**Drosophila melanogaster BEST:GM10035, Uncharacterized protein, isoform C**

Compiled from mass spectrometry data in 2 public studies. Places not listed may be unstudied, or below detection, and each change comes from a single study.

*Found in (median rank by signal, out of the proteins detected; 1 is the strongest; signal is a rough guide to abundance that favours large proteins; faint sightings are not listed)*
prepupa | no. 3800 of 6900 (1 study)
larva | no. 3500 of 5000 (1 study)

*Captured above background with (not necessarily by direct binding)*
MIM-Emerald pull-down vs yw control pull-down — anti-GFP pull-downs from salivary glands of third instar Drosophila melanogaster larvae — 3.7-fold (n=4)